# UFL1 – E3 UFM1-protein ligase 1 in Bos taurus

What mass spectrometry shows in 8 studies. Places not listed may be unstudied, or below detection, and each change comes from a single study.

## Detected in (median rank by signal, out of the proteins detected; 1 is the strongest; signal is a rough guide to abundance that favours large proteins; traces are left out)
arcuate nucleus  no. 970 of 4300 (1 study)
anterior pituitary  no. 1000 of 3800 (1 study)
kidney  no. 1300 of 5200 (1 study)
testis  no. 1400 of 4400 (1 study)
endometrial epithelial cells  no. 920 of 1700 (1 study)
submandibular gland  no. 1500 of 3100 (1 study)
myoblasts  no. 1900 of 4800 (1 study)
granulosa cells  no. 2500 of 4100 (1 study)